Title: DGR1 (Protein DUF642 L-GALACTONO-1,4-LACTONE-RESPONSIVE GENE 1) in Arabidopsis thaliana

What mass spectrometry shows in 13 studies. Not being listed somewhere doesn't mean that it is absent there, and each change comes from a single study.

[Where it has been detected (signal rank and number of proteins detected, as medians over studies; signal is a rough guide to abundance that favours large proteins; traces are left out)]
• root — rank 910 of 5700 (4 studies, 860 to 1700)
• seedling — rank 2000 of 4900 (6 studies, 1400 to 2600)

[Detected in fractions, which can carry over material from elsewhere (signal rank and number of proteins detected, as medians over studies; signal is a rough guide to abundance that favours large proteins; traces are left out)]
• root, plasma membrane — rank 550 of 4800 (1 study)

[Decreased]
• roots of 14-day-old Arabidopsis thaliana seedlings grown on MS Gelzan plates | proUBQ10::sfGFP-MfnG (OMY-producing) vs wild type | 3.9x (n=3)
• seedlings of Arabidopsis thaliana Col-0 | 150 mM NaCl for 2 days vs untreated, in Col-0 | quantified only in Col-0 control (n=3)
• 12-day-old Arabidopsis thaliana seedlings | snap33-1 mutant vs wild type | 2.3x (n=3)
• whole Arabidopsis thaliana plants | var1-1 mutant vs wild type, under cold stress at 12 °C | quantified only in WT cold (n=3)
• Arabidopsis thaliana Col-0 plants | nitrogen starvation vs control with nitrogen | 8.7x (n=4)
• Arabidopsis thaliana plants | carbon starvation vs control with carbon, in atg5 knockout | 1.8x (n=4)
• Arabidopsis thaliana plants | nitrogen starvation vs control with nitrogen, in atg5 knockout | 75x (n=4)
• Arabidopsis thaliana plants | carbon starvation vs control with carbon, in atg7 knockout | 1.5x (n=4)